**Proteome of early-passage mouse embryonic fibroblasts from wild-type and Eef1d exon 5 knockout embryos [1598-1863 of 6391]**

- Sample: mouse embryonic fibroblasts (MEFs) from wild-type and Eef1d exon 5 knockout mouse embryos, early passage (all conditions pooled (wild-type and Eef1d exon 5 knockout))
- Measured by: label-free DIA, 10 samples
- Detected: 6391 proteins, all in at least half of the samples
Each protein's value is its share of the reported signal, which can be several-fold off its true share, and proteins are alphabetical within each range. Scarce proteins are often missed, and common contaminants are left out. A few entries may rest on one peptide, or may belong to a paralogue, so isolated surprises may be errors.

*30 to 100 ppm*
gene name	accession	description
Aarsd1	Q3THG9	Alanyl-tRNA editing protein Aarsd1
Actbl2	Q8BFZ3	Beta-actin-like protein 2
Actr10	Q9QZB7	Actin-related protein 10
Add3	Q9QYB5	Gamma-adducin
Adh5	P28474	Alcohol dehydrogenase class-3
Afdn	Q9QZQ1	Afadin
Agps	Q8C0I1	Alkyldihydroxyacetonephosphate synthase, peroxisomal
Aldh1l2	Q8K009	Mitochondrial 10-formyltetrahydrofolate dehydrogenase
Ampd2	Q9DBT5	AMP deaminase 2
Anapc4	Q91W96	Anaphase-promoting complex subunit 4
Anapc5	Q8BTZ4	Anaphase-promoting complex subunit 5
Ankfy1	Q810B6	Rabankyrin-5
Anp32e	P97822	Acidic leucine-rich nuclear phosphoprotein 32 family member E
Ap1b1	O35643	AP-1 complex subunit beta-1
Ap3d1	O54774	AP-3 complex subunit delta-1
Apip	Q9WVQ5	Methylthioribulose-1-phosphate dehydratase
Appl1	Q8K3H0	DCC-interacting protein 13-alpha
Arfgap2	Q99K28	ADP-ribosylation factor GTPase-activating protein 2
Arfgap3	Q9D8S3	ADP-ribosylation factor GTPase-activating protein 3
Arhgap5	P97393	Rho GTPase-activating protein 5
Arl2	Q9D0J4	ADP-ribosylation factor-like protein 2
Atad1	Q9D5T0	Outer mitochondrial transmembrane helix translocase
Atp5mg	Q9CPQ8	ATP synthase F(0) complex subunit g, mitochondrial
Atp6v1f	Q9D1K2	V-type proton ATPase subunit F
Atp6v1g1	Q9CR51	V-type proton ATPase subunit G 1
Atp6v1h	Q8BVE3	V-type proton ATPase subunit H
Axl	Q00993	Tyrosine-protein kinase receptor UFO
Baiap2	Q8BKX1	BAR/IMD domain-containing adapter protein 2
Bccip	Q9CWI3	BRCA2 and CDKN1A-interacting protein
Bola1	Q9D8S9	BolA-like protein 1
Brix1	Q9DCA5	Ribosome biogenesis protein BRX1 homolog
Bysl	O54825	Bystin
Cavin2	Q63918	Caveolae-associated protein 2
Cbx3	P23198	Chromobox protein homolog 3
Ccdc47	Q9D024	PAT complex subunit CCDC47
Ccdc6	D3YZP9	Coiled-coil domain-containing protein 6
Cdk2	P97377	Cyclin-dependent kinase 2
Cdk5rap3	Q99LM2	CDK5 regulatory subunit-associated protein 3
Ciapin1	Q8WTY4	Anamorsin
Cks1b	P61025	Cyclin-dependent kinases regulatory subunit 1
Clns1a	Q61189	Methylosome subunit pICln
Cnot10	Q8BH15	CCR4-NOT transcription complex subunit 10
Cops6	O88545	COP9 signalosome complex subunit 6
Cops7a	Q9CZ04	COP9 signalosome complex subunit 7a
Cpox	P36552	Oxygen-dependent coproporphyrinogen-III oxidase, mitochondrial
Crlf1	Q9JM58	Cytokine receptor-like factor 1
Cryz	P47199	Quinone oxidoreductase
Csnk2a2	O54833	Casein kinase II subunit alpha'
Ctnnb1	Q02248	Catenin beta-1
Ctsz	Q9WUU7	Cathepsin Z
Cul1	Q9WTX6	Cullin-1
Cul4b	A2A432	Cullin-4B
Cul5	Q9D5V5	Cullin-5
Cxcl12	P40224	Stromal cell-derived factor 1
Cyb5r1	Q9DB73	NADH-cytochrome b5 reductase 1
Cyrib	Q921M7	CYFIP-related Rac1 interactor B
Czib	Q8BHG2	CXXC motif containing zinc binding protein
Dcaf1	Q80TR8	DDB1- and CUL4-associated factor 1
Dclk1	Q9JLM8	Serine/threonine-protein kinase DCLK1
Dctd	Q8K2D6	Deoxycytidylate deaminase
Ddr2	Q62371	Discoidin domain-containing receptor 2
Ddx27	Q921N6	Probable ATP-dependent RNA helicase DDX27
Ddx54	Q8K4L0	ATP-dependent RNA helicase DDX54
Ddx56	Q9D0R4	Probable ATP-dependent RNA helicase DDX56
Dennd10	Q9D8N2	DENN domain-containing protein 10
Dhx36	Q8VHK9	ATP-dependent DNA/RNA helicase DHX36
Dkk2	Q9QYZ8	Dickkopf-related protein 2
Dlg1	Q811D0	Disks large homolog 1
Dnajb1	Q9QYJ3	DnaJ homolog subfamily B member 1
Dnm1	P39053	Dynamin-1
Dvl2	Q60838	Segment polarity protein dishevelled homolog DVL-2
Ecpas	Q6PDI5	Proteasome adapter and scaffold protein ECM29
Elp3	Q9CZX0	Elongator complex protein 3
Emc2	Q9CRD2	ER membrane protein complex subunit 2
Emg1	O35130	Ribosomal RNA small subunit methyltransferase NEP1
Emilin1	Q99K41	EMILIN-1
Enah	Q03173	Protein enabled homolog
Enoph1	Q8BGB7	Enolase-phosphatase E1
Eps15l1	Q60902	Epidermal growth factor receptor substrate 15-like 1
Eps8	Q08509	Epidermal growth factor receptor kinase substrate 8
Erp44	Q9D1Q6	Endoplasmic reticulum resident protein 44
Ewsr1	Q61545	RNA-binding protein EWS
Far1	Q922J9	Fatty acyl-CoA reductase 1
Fdft1	P53798	Squalene synthase
Filip1l	Q6P6L0	Filamin A-interacting protein 1-like
Flot2	Q60634	Flotillin-2
Fndc3b	Q6NWW9	Fibronectin type III domain-containing protein 3B
Gaa	P70699	Lysosomal alpha-glucosidase
Gba	Gba	
Gfm1	Q8K0D5	Elongation factor G, mitochondrial
Ghitm	Q91VC9	Growth hormone-inducible transmembrane protein
Glg1	Q61543	Golgi apparatus protein 1
Glyr1	Q922P9	Cytokine-like nuclear factor N-PAC
Gng12	Q9DAS9	Guanine nucleotide-binding protein G(I)/G(S)/G(O) subunit gamma-12
Golga2	Q921M4	Golgin subfamily A member 2
Golph3	Q9CRA5	Golgi phosphoprotein 3
Gpc1	Q9QZF2	Glypican-1
Gsta4	P24472	Glutathione S-transferase A4
Gstm5	P48774	Glutathione S-transferase Mu 5
Gtf2b	P62915	Transcription initiation factor IIB
Gtf2f2	Q8R0A0	General transcription factor IIF subunit 2
H1-0	P10922	Histone H1.0
H2ax	P27661	Histone H2AX
Hars2	Q99KK9	Histidine--tRNA ligase, mitochondrial
Hbs1l	Q69ZS7	HBS1-like protein
Hmgcr	Q01237	3-hydroxy-3-methylglutaryl-coenzyme A reductase
Hnrnpf	Q9Z2X1	Heterogeneous nuclear ribonucleoprotein F
Hras	Q61411	GTPase HRas
Hspa13	Q8BM72	Heat shock 70 kDa protein 13
Htatsf1	Q8BGC0	17S U2 SnRNP complex component HTATSF1
Ift27	Q9D0P8	Intraflagellar transport protein 27 homolog
Igbp1	Q61249	Immunoglobulin-binding protein 1
Il1rl1	P14719	Interleukin-1 receptor-like 1
Itgav	P43406	Integrin alpha-V
Iws1	Q8C1D8	Protein IWS1 homolog
Kank2	Q8BX02	KN motif and ankyrin repeat domain-containing protein 2
Kct2	Q8K201	Keratinocyte-associated transmembrane protein 2
Kctd12	Q6WVG3	BTB/POZ domain-containing protein KCTD12
Krt19	P19001	Keratin, type I cytoskeletal 19
Ktn1	Q61595	Kinectin
Lamc1	P02468	Laminin subunit gamma-1
Las1l	A2BE28	Ribosomal biogenesis protein LAS1L
Ldhb	P16125	L-lactate dehydrogenase B chain
Lpar1	P61793	Lysophosphatidic acid receptor 1
Lrp1b	Q9JI18	Low-density lipoprotein receptor-related protein 1B
Lsm6	P62313	U6 snRNA-associated Sm-like protein LSm6
Map1b	P14873	Microtubule-associated protein 1B
Mapk3	Q63844	Mitogen-activated protein kinase 3
Mat2b	Q99LB6	Methionine adenosyltransferase 2 subunit beta
Mcam	Q8R2Y2	Cell surface glycoprotein MUC18
Mgat1	P27808	Alpha-1,3-mannosyl-glycoprotein 2-beta-N-acetylglucosaminyltransferase
Mia3	Q8BI84	Transport and Golgi organization protein 1 homolog
Mogs	Q80UM7	Mannosyl-oligosaccharide glucosidase
Mrfap1	Q9CQL7	MORF4 family-associated protein 1
Mrpl47	Q8K2Y7	Large ribosomal subunit protein uL29m
Mrpl49	Q9CQ40	Large ribosomal subunit protein mL49
Mrpl53	Q9D1H8	Large ribosomal subunit protein mL53
Mrps27	Q8BK72	Small ribosomal subunit protein mS27
Mrps28	Q9CY16	Small ribosomal subunit protein bS1m
Mrps30	Q9D0G0	Large ribosomal subunit protein mL65
Mthfd2	P18155	Bifunctional methylenetetrahydrofolate dehydrogenase/cyclohydrolase, mitochondrial
Mxra8	Q9DBV4	Matrix remodeling-associated protein 8
Myo1e	E9Q634	Unconventional myosin-Ie
Naa25	Q8BWZ3	N-alpha-acetyltransferase 25, NatB auxiliary subunit
Nae1	Q8VBW6	NEDD8-activating enzyme E1 regulatory subunit
Nampt	Q99KQ4	Nicotinamide phosphoribosyltransferase
Ncapd2	Q8K2Z4	Condensin complex subunit 1
Ndufa11	Q9D8B4	NADH dehydrogenase [ubiquinone] 1 alpha subcomplex subunit 11
Ndufa7	Q9Z1P6	NADH dehydrogenase [ubiquinone] 1 alpha subcomplex subunit 7
Ndufb6	Q3UIU2	NADH dehydrogenase [ubiquinone] 1 beta subcomplex subunit 6
Ndufb9	Q9CQJ8	NADH dehydrogenase [ubiquinone] 1 beta subcomplex subunit 9
Ndufv2	Q9D6J6	NADH dehydrogenase [ubiquinone] flavoprotein 2, mitochondrial
Nfib	P97863	Nuclear factor 1 B-type
Ngdn	Q9DB96	Neuroguidin
Nhlrc2	Q8BZW8	NHL repeat-containing protein 2
Nisch	Q80TM9	Nischarin
Nol11	Q8BJW5	Nucleolar protein 11
Nop14	Q8R3N1	Nucleolar protein 14
Nras	P08556	GTPase NRas
Nsmce2	Q91VT1	E3 SUMO-protein ligase NSE2
Ntmt1	Q8R2U4	N-terminal Xaa-Pro-Lys N-methyltransferase 1
Numa1	E9Q7G0	Nuclear mitotic apparatus protein 1
Nup214	Q80U93	Nuclear pore complex protein Nup214
Nxf1	Q99JX7	Nuclear RNA export factor 1
Opa3	Q505D7	Optic atrophy 3 protein homolog
Osbp	Q3B7Z2	Oxysterol-binding protein 1
Osmr	O70458	Oncostatin-M-specific receptor subunit beta
P3h1	Q3V1T4	Prolyl 3-hydroxylase 1
Paf1	Q8K2T8	RNA polymerase II-associated factor 1 homolog
Papss1	Q60967	Bifunctional 3'-phosphoadenosine 5'-phosphosulfate synthase 1
Papss2	O88428	Bifunctional 3'-phosphoadenosine 5'-phosphosulfate synthase 2
Pcyox1l	Q8C7K6	Prenylcysteine oxidase 1-like
Pef1	Q8BFY6	Peflin
Pex5	O09012	Peroxisomal targeting signal 1 receptor
Pfkp	Q9WUA3	ATP-dependent 6-phosphofructokinase, platelet type
Pip4p2	Q9CZX7	Type 2 phosphatidylinositol 4,5-bisphosphate 4-phosphatase
Pitpnb	P53811	Phosphatidylinositol transfer protein beta isoform
Plk1	Q07832	Serine/threonine-protein kinase PLK1
Plod2	Q9R0B9	Procollagen-lysine,2-oxoglutarate 5-dioxygenase 2
Plxnb2	B2RXS4	Plexin-B2
Polr1b	P70700	DNA-directed RNA polymerase I subunit RPA2
Polr2b	Q8CFI7	DNA-directed RNA polymerase II subunit RPB2
Ppfibp1	Q8C8U0	Liprin-beta-1
Ppie	Q9QZH3	Peptidyl-prolyl cis-trans isomerase E
Ppp1r11	Q8K1L5	E3 ubiquitin-protein ligase PPP1R11
Ppp3cb	P48453	Serine/threonine-protein phosphatase 2B catalytic subunit beta isoform
Ppp5c	Q60676	Serine/threonine-protein phosphatase 5
Prkci	Q62074	Protein kinase C iota type
Prpf4	Q9DAW6	U4/U6 small nuclear ribonucleoprotein Prp4
Prrc2a	Q7TSC1	Protein PRRC2A
Psme2	P97372	Proteasome activator complex subunit 2
Psmg1	Q9JK23	Proteasome assembly chaperone 1
Ptbp3	Q8BHD7	Polypyrimidine tract-binding protein 3
Ptgs2	Q05769	Prostaglandin G/H synthase 2
Ptpn11	P35235	Tyrosine-protein phosphatase non-receptor type 11
Pus1	Q9WU56	Pseudouridylate synthase 1 homolog
Pwp2	Q8BU03	Periodic tryptophan protein 2 homolog
Qdpr	Q8BVI4	Dihydropteridine reductase
Rab13	Q9DD03	Ras-related protein Rab-13
Rab1A	Rab1A	
Rab1b	Q9D1G1	Ras-related protein Rab-1B
Rab9a	Q9R0M6	Ras-related protein Rab-9A
Rbm22	Q8BHS3	Pre-mRNA-splicing factor RBM22
Rbm39	Q8VH51	RNA-binding protein 39
Rcl1	Q9JJT0	RNA 3'-terminal phosphate cyclase-like protein
Rcn2	Q8BP92	Reticulocalbin-2
Reep5	Q60870	Receptor expression-enhancing protein 5
Rfc2	Q9WUK4	Replication factor C subunit 2
Rpf2	Q9JJ80	Ribosome production factor 2 homolog
Rpl7l1	Q9D8M4	Large ribosomal subunit protein uL30-like 1
Rrp1	P56183	Ribosomal RNA processing protein 1 homolog A
RTRAF	Q9CQE8	RNA transcription, translation and transport factor protein
Sart3	Q9JLI8	Spliceosome associated factor 3, U4/U6 recycling protein
Sbno1	Q689Z5	Protein strawberry notch homolog 1
Scpep1	Q920A5	Retinoid-inducible serine carboxypeptidase
Sec62	Q8BU14	Translocation protein SEC62
Selenot	P62342	Thioredoxin reductase-like selenoprotein T
Serpinf1	P97298	Pigment epithelium-derived factor
Sf3b4	Q8QZY9	Splicing factor 3B subunit 4
Sh3kbp1	Q8R550	SH3 domain-containing kinase-binding protein 1
Slc12a2	P55012	Solute carrier family 12 member 2
Slc25a12	Q8BH59	Electrogenic aspartate/glutamate antiporter SLC25A12, mitochondrial
Slc38a4	Q8R1S9	Sodium-coupled neutral amino acid transporter 4
Smoc2	Q8CD91	SPARC-related modular calcium-binding protein 2
Sntb2	Q61235	Beta-2-syntrophin
Snw1	Q9CSN1	SNW domain-containing protein 1
Sod2	P09671	Superoxide dismutase [Mn], mitochondrial
Soga1	Soga1	
Sqor	Q9R112	Sulfide:quinone oxidoreductase, mitochondrial
Stat3	P42227	Signal transducer and activator of transcription 3
Suclg1	Q9WUM5	Succinate--CoA ligase [ADP/GDP-forming] subunit alpha, mitochondrial
Sympk	Q80X82	Symplekin
Synj1	Q8CHC4	Synaptojanin-1
Thumpd1	Q99J36	THUMP domain-containing protein 1
Timm23	Q9WTQ8	Mitochondrial import inner membrane translocase subunit Tim23
Timm8b	P62077	Mitochondrial import inner membrane translocase subunit Tim8 B
Tjp1	P39447	Tight junction protein 1
Tmem126a	Q9D8Y1	Transmembrane protein 126A
Tmem167a	Q9CR64	Protein kish-A
Tmem176b	Q9R1Q6	Transmembrane protein 176B
Tmem214	Q8BM55	Transmembrane protein 214
Trip10	Q8CJ53	Cdc42-interacting protein 4
Trmt5	Q9D0C4	tRNA (guanine(37)-N(1))-methyltransferase
Trnt1	Q8K1J6	CCA tRNA nucleotidyltransferase 1, mitochondrial
Tsen34	Q8BMZ5	tRNA-splicing endonuclease subunit Sen34
Tsnax	Q9QZE7	Translin-associated protein X
Ttc1	Q91Z38	Tetratricopeptide repeat protein 1
Tubb2a	Q7TMM9	Tubulin beta-2A chain
Txn2	P97493	Thioredoxin, mitochondrial
U2af1	Q9D883	Splicing factor U2AF 35 kDa subunit
Ubl7	Q91W67	Ubiquitin-like protein 7
Ubqln1	Q8R317	Ubiquilin-1
Ubr4	A2AN08	E3 ubiquitin-protein ligase UBR4
Usp15	Q8R5H1	Ubiquitin carboxyl-terminal hydrolase 15
Utp6	Q8VCY6	U3 small nucleolar RNA-associated protein 6 homolog
Vamp3	P63024	Vesicle-associated membrane protein 3
Vcan	Q62059	Versican core protein
Wdr11	Q8K1X1	WD repeat-containing protein 11
Wdr6	Q99ME2	tRNA (34-2'-O)-methyltransferase regulator WDR6
Xpo7	Q9EPK7	Exportin-7
Xrn1	P97789	5'-3' exoribonuclease 1
Yif1b	Q9CX30	Protein YIF1B
Ykt6	Q9CQW1	Synaptobrevin homolog YKT6
Zdhhc20	Q5Y5T1	Palmitoyltransferase ZDHHC20
Znf593	Q9DB42	Zinc finger protein 593
Zpr1	Q62384	Zinc finger protein ZPR1